**Mus musculus Myh1 Myosin-1 [Q5SX40]**

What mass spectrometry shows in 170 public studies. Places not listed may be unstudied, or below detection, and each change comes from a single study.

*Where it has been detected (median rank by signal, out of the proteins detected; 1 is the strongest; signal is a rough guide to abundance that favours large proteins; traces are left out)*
* diaphragm; no. 1 of 6100 (1 study)
* flexor digitorum brevis muscle; no. 2 of 1700 (1 study)
* muscle; no. 8 of 3500 (3 studies, 5 to 20)
* muscle-tendon junction; no. 10 of 3400 (1 study)
* tendon; no. 16 of 3600 (1 study)
* triceps brachii muscle; no. 12 of 2000 (1 study)
* tibialis anterior muscle; no. 12 of 1900 (4 studies, 5 to 19)
* extensor digitorum longus muscle; no. 24 of 3400 (2 studies, 8 to 40)
* soleus muscle; no. 24 of 2500 (8 studies, middle half 8 to 39)
* skeletal muscle; no. 32 of 3200 (17 studies, middle half 12 to 55)
* quadriceps muscle; no. 33 of 3100 (3 studies, 11 to 300)
* gastrocnemius muscle; no. 36 of 2300 (8 studies, middle half 27 to 41)
* skin; no. 48 of 2600 (4 studies, 11 to 290)
* skeletal muscle fibers; no. 54 of 1500 (3 studies, 2 to 120)
* forearm bone; no. 120 of 6400 (1 study)
* peritoneal exudate cells; no. 160 of 4700 (1 study)
* pelvis; no. 200 of 6100 (1 study)
* colon (Mus musculus with Citrobacter rodentium); no. 200 of 4700 (1 study)
* cochlea; no. 110 of 1300 (1 study)
* primary myoblasts; no. 220 of 4100 (1 study)
* carotid artery; no. 59 of 300 (1 study)
* bone marrow; no. 340 of 6200 (3 studies, 230 to 1200)
* rectus femoris muscle; no. 240 of 2700 (1 study)
* C2C12 myotubes; no. 290 of 3700 (4 studies, 18 to 1000)
* forepaw; no. 330 of 3500 (1 study)
* prostate; no. 320 of 3100 (2 studies, 220 to 420)
* humerus; no. 96 of 240 (1 study)
* back skin; no. 430 of 3600 (1 study)
* plantaris muscle; no. 130 of 300 (1 study)
* calvaria; no. 530 of 4600 (1 study)
* skeletal muscle endothelial cells; no. 240 of 810 (1 study)
* feces; no. 270 of 990 (1 study)
* muscle stem cells; no. 670 of 5900 (2 studies, 87 to 1200)
* neuroblastoma tumor; no. 850 of 8200 (2 studies, 540 to 1200)
* femur; no. 820 of 6200 (1 study)
* type II pneumocytes; no. 430 of 1600 (1 study)
* brown adipose tissue; no. 780 of 4700 (8 studies, middle half 210 to 1900)
* lineage-negative bone marrow cells; no. 740 of 4000 (1 study)
* gonadal adipose tissue; no. 1100 of 6400 (1 study)
* left ventricle; no. 1000 of 5100 (2 studies, 670 to 1300)
* spinal cord; no. 850 of 3300 (3 studies, 830 to 1700)
* AML cells; no. 1100 of 5600 (1 study)
* LSK hematopoietic stem and progenitor cells; no. 630 of 1500 (1 study)
* nucleus pulposus; no. 1100 of 4300 (1 study)
* cardiomyocytes; no. 1300 of 5500 (3 studies, 300 to 2300)
* lung; no. 1500 of 5700 (8 studies, middle half 280 to 2100)
* liver; no. 1500 of 5400 (21 studies, middle half 690 to 2500)
* adipose tissue; no. 1700 of 6500 (1 study)
* heart; no. 1500 of 4800 (9 studies, middle half 1200 to 1600)
* T cells; no. 1800 of 6100 (1 study)
* subcutaneous white adipose tissue; no. 1900 of 7100 (2 studies, 1500 to 2300)
* peritoneal mast cells; no. 1700 of 4700 (1 study)
* neural retina; no. 1900 of 5300 (1 study)
* bone marrow pro/pre-B cells; no. 1800 of 4200 (1 study)
* cortical GFP-negative cells; no. 1900 of 4700 (1 study)
* submandibular gland; no. 1800 of 3600 (1 study)
* cerebral microvessels; no. 1500 of 2300 (1 study)
* stomach; no. 2800 of 7700 (1 study)
* glomerulus; no. 2100 of 4000 (1 study)
* thymus; no. 3000 of 8000 (1 study)
* kidney; no. 3400 of 9400 (2 studies, 130 to 6600)
* leukemia stem cells; no. 2700 of 6100 (2 studies, 1500 to 3900)
* striatum; no. 3200 of 7800 (1 study)
* preMegE bone marrow progenitors; no. 2400 of 4200 (1 study)
* cerebral cortex; no. 2800 of 5200 (2 studies, 2000 to 3500)
* sublingual gland; no. 2600 of 3900 (1 study)
* retina; no. 3600 of 6700 (4 studies, 2400 to 4300)
* brain; no. 4200 of 7400 (7 studies, 2800 to 4900)
* colon; no. 4100 of 7000 (2 studies, 1900 to 6400)
* hypothalamus; no. 4100 of 6600 (2 studies, 3800 to 4300)
* embryonic fibroblasts; no. 5000 of 9000 (1 study)
* hepatoma cells; no. 5300 of 8600 (1 study)

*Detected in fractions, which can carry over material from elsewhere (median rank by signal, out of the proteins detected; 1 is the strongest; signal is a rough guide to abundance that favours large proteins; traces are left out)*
* triceps brachii muscle, myofibrillar fraction; no. 3 of 460 (1 study)
* skeletal muscle, myofibrillar fraction; no. 9 of 1100 (1 study)
* tail tendon, soluble fraction; no. 14 of 2600 (1 study)
* skeletal muscle, insoluble fraction; no. 21 of 1800 (1 study)
* triceps brachii muscle, soluble fraction; no. 19 of 720 (1 study)
* tail tendon, high salt/SDS extract; no. 29 of 1100 (1 study)
* skeletal muscle, integral membranes; no. 29 of 1100 (1 study)
* liver, nuclear extract; no. 150 of 6500 (1 study)
* gastrocnemius muscle, soluble fraction; no. 130 of 4300 (1 study)
* C2C12 myotubes, culture medium; no. 76 of 1200 (1 study)
* skeletal muscle, soluble fraction; no. 220 of 3100 (1 study)
* brown adipose tissue, mitochondria; no. 230 of 1500 (1 study)
* kidney, nuclear extract; no. 560 of 7200 (1 study)
* heart, decellularized extracellular matrix; no. 340 of 2600 (1 study)
* primary myoblasts, cytoplasm; no. 440 of 3800 (1 study)
* liver, pericentric heterochromatin; no. 360 of 2100 (1 study)
* blood serum, VLDL; no. 250 of 960 (1 study)
* liver, membranes; no. 490 of 3500 (1 study)
* spinal cord, insoluble fraction; no. 740 of 3800 (1 study)
* striatum, synaptic membranes; no. 680 of 3000 (1 study)
* hippocampus, synaptic membranes; no. 780 of 2900 (1 study)
* prefrontal cortex, synaptic membranes; no. 870 of 3100 (1 study)
* bone marrow, membranes; no. 2500 of 8900 (1 study)

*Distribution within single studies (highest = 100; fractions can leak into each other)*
* skeletal muscle 100, heart 14, kidney 12, lung 12, down to spleen 10
* skeletal muscle 100, muscle-tendon junction 41, tendon 29
* skeletal muscle 100, gonadal adipose tissue 4, bone marrow 2, subcutaneous white adipose tissue 1, down to brain 1

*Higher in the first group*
* voluntary wheel running vs sedentary, male mice at ZT4 — biceps femoris muscle of young mice — 2.3× (n=3)
* voluntary wheel running vs sedentary, male mice at ZT16 — biceps femoris muscle of young mice — 2.1× (n=3)
* voluntary wheel running vs sedentary, female mice at ZT4 — biceps femoris muscle of young mice — 1.7× (n=3)
* voluntary wheel running vs sedentary, female mice at ZT16 — biceps femoris muscle of young mice — 1.7× (n=3)
* sorafenib vs DMSO — C2C12 mouse myotubes — 1.8× (n=3)
* hepatocyte-specific Atg7 knockout vs control — cytoplasmic fraction of livers from 3-month-old C57BL/6 mice — 2.4×
* hepatocyte Atg7 knockout with p62 S351A vs control — cytoplasmic fraction of livers from 3-month-old C57BL/6 mice — 1.9×

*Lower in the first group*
* T-cadherin siRNA vs control siRNA — C2C12 mouse myotubes — 2.3× (n=4)
* geriatric vs young, both with control GFP adenovirus — muscle stem cells from geriatric mice, cultured for 72 h vs muscle stem cells from young mice, cultured for 72 h — 2.1× (n=3)

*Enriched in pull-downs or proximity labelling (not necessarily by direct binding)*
* Biotin-pd7SK pull-down vs scrambled Biotin-scr control — streptavidin pull-downs with biotinylated RNA oligonucleotides from lysate of mouse NSC-34 cells — quantified only in 7SK pull-down (n=3)

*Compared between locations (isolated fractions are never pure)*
* GFP-positive interneurons vs GFP-negative cells, both sham — Mus musculus — 1.7× higher (n=6)
* cTECs vs mTECs — Mus musculus — 1.8× lower (n=3)
* heart vs skeletal muscle — Mus musculus — 6.6× lower (n=4)
* pericentric heterochromatin vs whole nuclei, liver — Mus musculus liver — 17× higher (n=3)
* type IIb vs type I fibers — myosin-heavy-chain-immunolabeled, laser-microdissected skeletal muscle fibers from soleus and tibialis anterior of wild-type mice — 1.8× higher (n=15)
* tendon vs central muscle — soleus muscle of mice, dissected into parts — 3.4× lower (n=4)

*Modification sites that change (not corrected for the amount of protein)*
* K1033 ubiquitylation (GlyGly on lysine) (Q5SX40): MuRF1 overexpression vs empty vector control — tibialis anterior muscle of adult C57BL/6 mice electroporated with plasmid — 1.8× higher (n=4)
* K1331 ubiquitylation (GlyGly on lysine) (Q5SX40): MuRF1 overexpression vs empty vector control — tibialis anterior muscle of adult C57BL/6 mice electroporated with plasmid — 1.9× higher (n=4)
* K1564 ubiquitylation (GlyGly on lysine) (Q5SX40): MuRF1 overexpression vs empty vector control — tibialis anterior muscle of adult C57BL/6 mice electroporated with plasmid — 1.8× higher (n=4)